# SASS6 Spindle assembly abnormal protein 6 homolog in Homo sapiens

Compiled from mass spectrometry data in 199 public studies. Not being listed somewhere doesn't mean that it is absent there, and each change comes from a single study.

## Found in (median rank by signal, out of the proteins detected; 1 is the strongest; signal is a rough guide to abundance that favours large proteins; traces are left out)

• MO3.13 cells  no. 760 of 1700 (1 study)
• OCI-Ly1 cells  no. 2000 of 7900 (1 study)
• LS180 cells  no. 2600 of 11000 (1 study)
• KBM-7 cells  no. 2300 of 7500 (1 study)
• JJN-3 cells  no. 2500 of 8400 (1 study)
• MDA-MB-468 cells  no. 2900 of 11000 (1 study)
• Flp-In 293 cells  no. 2700 of 7700 (1 study)
• NALM-6 cells  no. 2900 of 8100 (1 study)
• cerebral organoids  no. 2100 of 4400 (2 studies, 1800 to 2400)
• RPTEC/TERT1 cells  no. 2000 of 4000 (1 study)
• OVCAR-8 cells  no. 2700 of 6600 (1 study)
• 1321N1 cells  no. 3500 of 11000 (1 study)
• PANC-1 cells  no. 3100 of 8600 (1 study)
• Jurkat cells  no. 3000 of 7700 (3 studies, 2500 to 3200)
• T-ALL cells  no. 3000 of 7500 (1 study)
• HFFF-TERT fibroblasts (Homo sapiens with Human betaherpesvirus 5)  no. 3100 of 7800 (1 study)
• RC-K8 cells  no. 3100 of 7800 (1 study)
• HFFF2 cells (Homo sapiens with Human betaherpesvirus 5)  no. 3000 of 6800 (1 study)
• HaCaT cells (Homo sapiens with Human alphaherpesvirus 1)  no. 2800 of 5800 (1 study)
• SaOS-2 cells  no. 2700 of 5400 (2 studies, 2500 to 2900)
• 2-cell embryo  no. 2900 of 6100 (1 study)
• U-87 MG cells  no. 3200 of 7400 (1 study)
• UT-7 cells  no. 2900 of 5900 (1 study)
• HepG2 cells  no. 3300 of 7500 (6 studies, 1100 to 5400)
• SH-SY5Y cells  no. 3500 of 8600 (6 studies, 2500 to 5700)
• iPSC-derived cardiac cells  no. 3200 of 6800 (1 study)
• ovarian tumor  no. 3300 of 7300 (1 study)
• SK-MEL-2 cells  no. 3100 of 6600 (1 study)
• Flp-In T-REx 293 cells  no. 3600 of 8300 (1 study)
• HEK293 Flp-In cells  no. 3600 of 8400 (1 study)
• Merkel cell carcinoma xenograft tumor (Homo sapiens with Mus musculus)  no. 4000 of 11000 (1 study)
• HEK293 cells  no. 3300 of 7100 (24 studies, middle half 2700 to 4700)
• Ramos cells  no. 3300 of 6800 (1 study)
• THP-1 cells  no. 3100 of 6100 (5 studies, 2000 to 4200)
• HEK293T cells  no. 3300 of 6700 (22 studies, middle half 2600 to 4000)
• HCT116 cells  no. 3600 of 7600 (8 studies, middle half 3100 to 4100)
• cancer cell lines  no. 3500 of 7300 (1 study)
• lymphoma cell lines  no. 4000 of 9100 (1 study)
• D283 Med cells  no. 4100 of 9600 (1 study)
• SK-MEL-28 cells  no. 4400 of 11000 (1 study)
• NCI-H929 cells  no. 3900 of 8500 (1 study)
• fibroblasts (Homo sapiens with Human betaherpesvirus 5)  no. 3500 of 6900 (1 study)
• TEX cells  no. 3500 of 6800 (1 study)
• HAP1 cells  no. 3700 of 7200 (5 studies, 3200 to 4500)
• A375 cells  no. 4100 of 9000 (1 study)
• fibroblasts (Homo sapiens with human cytomegalovirus)  no. 3500 of 6600 (1 study)
• A549 cells  no. 4200 of 9300 (3 studies, 3100 to 5600)
• prostate cancer cells  no. 4000 of 8400 (2 studies, 1800 to 6200)
• germinal vesicle oocytes  no. 3400 of 6000 (1 study)
• CD8+ CAR-T cells  no. 3600 of 6400 (1 study)
• LM2 cells  no. 3800 of 7400 (1 study)
• COR-L24 cells  no. 4100 of 8500 (1 study)
• A431 cells  no. 4000 of 7900 (1 study)
• K562 cells  no. 3800 of 7100 (13 studies, middle half 3300 to 4100)
• MDA-MB-231 cells  no. 3700 of 6400 (5 studies, 970 to 6200)
• KG-1 cells  no. 3600 of 6000 (1 study)
• RKO cells  no. 3900 of 7300 (2 studies, 3200 to 4600)
• U1 cells (Homo sapiens with Human immunodeficiency virus 1)  no. 3700 of 6400 (1 study)
• HUVEC-CS cells  no. 3600 of 5900 (1 study)
• MOLT-4 cells  no. 3600 of 6100 (1 study)
• HPAC cells  no. 3700 of 6100 (1 study)
• HT-29 cells  no. 4500 of 9100 (3 studies, 3400 to 6000)
• U937 cells  no. 3900 of 6800 (2 studies, 3700 to 4000)
• H460 cells  no. 3800 of 6500 (1 study)
• induced pluripotent stem cells  no. 4200 of 7800 (5 studies, 2900 to 5200)
• MIA PaCa-2 cells  no. 4000 of 7000 (1 study)
• LP-1 cells  no. 4300 of 8100 (1 study)
• Mast97 cells  no. 4500 of 8700 (1 study)
• PLB-985 cells  no. 3700 of 5900 (1 study)
• T-REx-293 cells  no. 4600 of 8900 (1 study)
• HEK293T cells (Homo sapiens with Severe acute respiratory syndrome coronavirus 2)  no. 3500 of 5200 (1 study)
• HT-1080 cells  no. 4600 of 8900 (1 study)
• U2OS cells  no. 4400 of 7800 (4 studies, 4000 to 4800)
• RS4;11 cells  no. 3800 of 5800 (1 study)
• embryoid bodies  no. 4300 of 7200 (1 study)
• Huh7 cells  no. 5100 of 10000 (2 studies, 4300 to 5900)
• BT-20 cells  no. 4600 of 8100 (1 study)
• LS1034 cells  no. 4500 of 7900 (1 study)
• MEL202 R625G-DEG cells  no. 4600 of 7900 (1 study)
• MEG-01 cells  no. 4400 of 7400 (1 study)
• KYSE-270 cells  no. 4700 of 8300 (1 study)
• iPSC-derived endothelial cells  no. 4300 of 6700 (1 study)
• MAST109 cells  no. 4900 of 8700 (1 study)
• colon cancer cells  no. 4100 of 6100 (1 study)
• HaCaT cells  no. 4800 of 8400 (3 studies, 2800 to 5500)
• SW620 cells  no. 4600 of 7300 (2 studies, 4500 to 4700)
• SET-2 cells  no. 4100 of 5900 (1 study)
• MCF7 cells  no. 4800 of 7700 (2 studies, 4400 to 5100)
• OPM-2 cells  no. 5000 of 8100 (1 study)
• SW480 cells  no. 5200 of 8200 (2 studies, 4400 to 5900)
• BLM cells  no. 5000 of 7700 (1 study)
• colorectal tumor  no. 5700 of 10000 (1 study)
• KCNR cells  no. 5400 of 8700 (1 study)
• MD55A3 cells  no. 5100 of 7700 (1 study)
• urothelial cells (Homo sapiens with BK polyomavirus)  no. 5200 of 7500 (1 study)
• MM.1S cells  no. 5400 of 8300 (1 study)
• SEM cells  no. 5400 of 8100 (1 study)
• urothelial cells  no. 5200 of 7500 (1 study)
• SNU-C5 cells (Homo sapiens with Escherichia coli)  no. 5800 of 9100 (1 study)
• LPS141 cells  no. 5600 of 8200 (1 study)
• SNU-C5 cells  no. 5500 of 8000 (1 study)
• embryonic stem cells  no. 6200 of 9000 (1 study)

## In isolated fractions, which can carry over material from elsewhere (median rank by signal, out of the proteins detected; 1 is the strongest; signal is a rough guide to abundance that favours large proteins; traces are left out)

• KE-37 cells, centrosomes  no. 230 of 3000 (1 study)

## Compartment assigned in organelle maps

• nucleus (UniProt gives cytoplasm and cytoskeleton)  U2OS cells, CFBE41o- cells
• cytosol, including cytoskeleton  HCC827 cells, MCF7 cells

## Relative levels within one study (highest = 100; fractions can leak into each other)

• haematopoietic and lymphoid cancer cell lines 100, bone cancer cell lines 71, esophagus cancer cell lines 64, liver cancer cell lines 63, down to biliary tract cancer cell lines 32
• HCC1937 cells 100, HCC70 cells 90, HCC1954 cells 87, SK-BR-3 cells 76, down to HCC1569 cells 53
• HCC1937 cells 100, HCC1599 cells 77, MDA-MB-468 cells 77, BT-549 cells 77, down to SUM185PE cells 45
• HT-29 cells 100, induced pluripotent stem cells 81, RKO cells 33
• UT-7 cells 100, THP-1 cells 88, KG-1 cells 61, PLB-985 cells 52, down to MM1 cells 19
• COR-L24 cells 100, KYSE-270 cells 64, SU.86.86 cells 4
• HEK293T cells 100, HCT116 cells 53, U2OS cells 48, RPE1 cells 30
• A431 cells 100, K562 cells 67, SK-MEL-2 cells 64, BLM cells 51, down to MCF7 cells 20

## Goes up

• gemcitabine (20 nM, 24 h) vs untreated, in human A375 melanoma cells: 2x (n=3)
• CR-1-31-B (10 nM, 36 h) vs DMSO, in human A375 melanoma cells: 1.8x (n=4)
• SARS-CoV-2 infection (24 h) vs uninfected, in human A549-ACE2 cells: 1.4x (n=2)
• EBV infection (4 days) vs uninfected, in primary B cells isolated from human peripheral blood and cultured: 2.7x (n=3)
• EBV infection (7 days) vs uninfected, in primary B cells isolated from human peripheral blood and cultured: 2.1x (n=3)
• EBV infection (14 days) vs uninfected, in primary B cells isolated from human peripheral blood and cultured: 2.1x (n=3)
• EBV infection (28 days) vs uninfected, in primary B cells isolated from human peripheral blood and cultured: 2x (n=3)
• BRG1 knockout after 8 months vs early time point, in human HCT116 colorectal cancer cells: 1.4x (n=2)
• HA-tagged Orf9b expression vs mock, in TOM70 knockdown cells, in human HEK293 cells grown on galactose medium: quantified only in KD Orf9b (n=4)
• NCGC-6782 (1 µM, 24 h) vs DMSO, in human HT-1080 cells: 2.6x (n=4)
• 6 h (S phase) vs 0 h after release from palbociclib arrest, in human hTERT-RPE-1 cells synchronised with palbociclib: 1.4x (n=2)
• 10 h (G2) vs 0 h after release from palbociclib arrest, in human hTERT-RPE-1 cells synchronised with palbociclib: 1.6x (n=2)
• 15 h (M/early G1) vs 0 h after release from palbociclib arrest, in human hTERT-RPE-1 cells synchronised with palbociclib: 1.6x (n=2)
• day 1 vs day 0 of neuronal differentiation, in H9 human embryonic stem cells differentiating into induced neurons by NGN2 induction: 1.3x (n=2)
• day 13 of differentiation vs day 0 iPSCs, in human Ff-I01 iPSCs differentiated into hepatocyte-like cells in 2D culture: 3.4x (n=3)
• day 17 of differentiation vs day 0 iPSCs, in human Ff-I01 iPSCs differentiated into hepatocyte-like cells in 2D culture: 22x (n=2)
• day 21 of differentiation vs day 0 iPSCs, in human Ff-I01 iPSCs differentiated into hepatocyte-like cells in 2D culture: 14x (n=3)
• chronic BRAF-inhibitor resistant vs parental, both DMSO-treated, in human K029A melanoma cells: 2.2x (n=3)
• pitavastatin plus GGPP vs pitavastatin alone, in BRAF-inhibitor resistant cells, in human K029A melanoma cells: 1.6x (n=3)
• G2 phase vs G1 phase, in human K562 cells separated by centrifugal elutriation: 1.6x (n=3)
• 100 nM CG-428 (2 h) vs DMSO, in human KM-12 colorectal cancer cells: 1.6x (n=3)
• large cell carcinoma vs adenocarcinoma, in early-stage non-small cell lung cancer tumours: 1.4x (n=22)
• large cell neuroendocrine carcinoma vs adenocarcinoma, in early-stage non-small cell lung cancer tumours: 1.7x (n=10)
• CD44 siRNA knockdown vs control, in human MDA-MB-468 breast cancer cells: 1.3x (n=3)
• talazoparib (50 nM, 48 h) vs DMSO, in human MEL202 uveal melanoma cells with SF3B1 R625G mutation: 1.7x (n=3)
• 3 nM carfilzomib (16 h) vs DMSO, in human OPM2 multiple myeloma cells: 1.6x (n=3)
• wheldone (1 µM, 24 h) vs DMSO, in human OV231 ovarian cancer cells: 1.6x (n=3)
• 5 uM brequinar (7 days) vs DMSO, in human PaTu-8902 pancreatic cancer cells: 1.6x (n=3)

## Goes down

• gefitinib (48 h) vs untreated, both with control siRNA, in human A431 epidermoid carcinoma cells: 1.6x (n=3)
• cortical organoids (IDMA medium) vs undifferentiated iPSCs, in 10-week cortical organoids differentiated from human induced pluripotent stem cells vs human induced pluripotent stem cells (UCLiOO017-A-1 line): quantified only in iPSC (n=3)
• covalent PIN1 inhibitor CL71 vs DMSO, in cultured human cells: 1.4x (n=2)
• Torin plus ATR inhibitor vs Torin alone, in cultured human cells (FamB set): 1.3x (n=4)
• embryoid body differentiation vs undifferentiated stem cells, in embryoid bodies differentiated from human HS980 embryonic stem cells vs human HS980 embryonic stem cells: 1.4x (n=3)
• narciclasine (24 h) vs DMSO, in human HMC3 microglial cells: 2x (n=3)
• RSL3 vs vehicle (DMSO), in human HT-1080 fibrosarcoma cells: 1.3x (n=3)
• PHD2 and GSTP1 double knockout vs control, in human HT29 colorectal cancer cells: 1.7x (n=3)
• day 4 vs day 0 of neuronal differentiation, in H9 human embryonic stem cells differentiating into induced neurons by NGN2 induction: 1.4x (n=2)
• day 8 vs day 0 of neuronal differentiation, in H9 human embryonic stem cells differentiating into induced neurons by NGN2 induction: 1.4x (n=2)
• day 10 vs day 0 of neuronal differentiation, in H9 human embryonic stem cells differentiating into induced neurons by NGN2 induction: 1.5x (n=2)
• day 12 vs day 0 of neuronal differentiation, in H9 human embryonic stem cells differentiating into induced neurons by NGN2 induction: 1.6x (n=2)
• day 7 of neuronal induction vs undifferentiated iPSCs, in human iPSC-derived cells carrying doxycycline-inducible NGN2, cultured feeder-free: quantified only in iPSC (n=3)
• day 14 of neuronal induction vs undifferentiated iPSCs, in human iPSC-derived cells carrying doxycycline-inducible NGN2, cultured feeder-free: quantified only in iPSC (n=3)
• day 3 of neuronal differentiation vs undifferentiated iPSCs, in human KOLF2.1J iPSCs differentiated into neurons in culture: 1.8x (n=5)
• day 4 of differentiation vs day 0 iPSCs, in human Ff-I01 iPSCs differentiated into hepatocyte-like cells in 2D culture: 2x (n=2)
• day 7 of differentiation vs day 0 iPSCs, in human Ff-I01 iPSCs differentiated into hepatocyte-like cells in 2D culture: 1.9x (n=3)
• pitavastatin (24 h) vs DMSO, in BRAF-inhibitor resistant cells, in human K029A melanoma cells: 1.9x (n=3)
• compound T (48 h) vs DMSO, in human LNCaP cells: 2.2x (n=3)
• palbociclib (24 h) vs DMSO, in human MM.1S multiple myeloma cells: 1.6x (n=2)
• YKL-06-102 (24 h) vs DMSO, in human MM.1S multiple myeloma cells: 1.6x (n=2)
• IFN-γ (48 h) vs no IFN-γ, both with PTP4A1 siRNA, in human NCI-H1944 lung adenocarcinoma cells: 1.3x (n=3)
• doxycycline-induced CDS2 knockout vs DMSO vehicle, in human OMM2.5 uveal melanoma cells expressing Cas9 with a doxycycline-inducible CDS2 sgRNA: 2.8x (n=3)
• PRLX-93936 (500 nM, 10 h) vs DMSO, in human PANC-1 pancreatic cancer cells: 1.5x (n=3)
• RMC-7977 (24 h) vs DMSO, in human PANC-1 pancreatic cancer cells: 2x (n=3)
• RMC-7977 (168 h) vs DMSO, in human PANC-1 pancreatic cancer cells: 2.2x (n=3)
• 5 uM brequinar (24 h) vs DMSO, in human PaTu-8988T pancreatic cancer cells: 1.9x (n=3)
• compound T (48 h) vs DMSO, in human PC3 cells: 1.8x (n=3)
• β-boswellic acid (50 µM, 48 h) vs untreated, in human PC-3 prostate cancer cells: 2.3x (n=3)
• ZNF217 knockout vs wild type, in human RC-K8 lymphoma cell clones: 1.4x (n=4)
• differentiation for 10 days vs undifferentiated, wild type, in human SH-SY5Y neuroblastoma cells: 2.3x (n=3)
• hypoxia vs normoxia, both at pH 6.4, in human SW1222 colorectal cancer cells: 3.4x (n=3)
• acidic pH 6.4 vs pH 7.4, both in hypoxia, in human SW1222 colorectal cancer cells: 2.4x (n=3)

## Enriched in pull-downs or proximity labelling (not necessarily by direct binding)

• TRMT112-BirA* pull-down vs BirA* alone, in BioID streptavidin pull-downs from human HEK293T cells: quantified only in TRMT112 WT (n=5)
• TRMT112-BirA* pull-down vs eGFP-BirA*, in BioID streptavidin pull-downs from human HEK293T cells: quantified only in TRMT112 WT (n=5)
• TurboID::SQSTM1 pull-down vs TurboID alone, in streptavidin pull-downs of biotinylated proteins from human HEK-293T cells transduced with lentiviral constructs: 15x (n=4)
• miniTurbo-LRRK2 pull-down vs miniTurbo tag alone, in miniTurbo streptavidin pull-downs from human HEK293T cells: 4.8x (n=8)
• NUDT5 Y74F-3xFlag pull-down vs untagged control pull-down, in anti-FLAG pull-downs from human HEK293T cells: 2x (n=3, technical repeats)

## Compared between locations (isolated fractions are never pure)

• hiPS cells vs HEK293 cells, both carrying inducible KRAB-dCas9, in Homo sapiens: 5.1x lower (n=3)

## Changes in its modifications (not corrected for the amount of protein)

• S510 phosphorylation (Q6UVJ0): Salmonella infection for 2 h vs 30 min, in human HCT116 cells: 1.9x lower (n=3)
• S608 phosphorylation (Q6UVJ0): 30 min anti-IgM stimulation vs unstimulated, both with DMSO solvent, in human BL-2 Burkitt lymphoma cells: 1.7x higher (n=2)
• T495 phosphorylation (Q6UVJ0): 10% serum (10 min) vs untreated, in human BT-474 cells: 2.2x higher (n=4)
• T495 phosphorylation (Q6UVJ0): LB-100 (4 µM, 12 h) vs untreated, in human SW-480 colorectal adenocarcinoma cells: 2.4x higher (n=4)